**Cell division cycle protein 20 homolog (Cdc20), Rattus norvegicus [Q62623]**

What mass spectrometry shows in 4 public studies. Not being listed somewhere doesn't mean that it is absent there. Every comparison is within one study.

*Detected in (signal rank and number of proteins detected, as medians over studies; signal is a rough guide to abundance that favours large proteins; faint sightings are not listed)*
- spermatocytes  no. 1200 of 4300 (1 study)
- INS-1 832/13 cells  no. 1800 of 3200 (1 study)
- heart primordium  no. 3200 of 7200 (1 study)
- spermatids  no. 2900 of 4200 (1 study)
- primitive heart tube  no. 4400 of 7100 (1 study)
- INS-1E cells  no. 5400 of 10000 (1 study)

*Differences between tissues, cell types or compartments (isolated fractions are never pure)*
- Rattus norvegicus INS-1E cells | cytoplasm vs total lysate | 1.7× lower (n=3)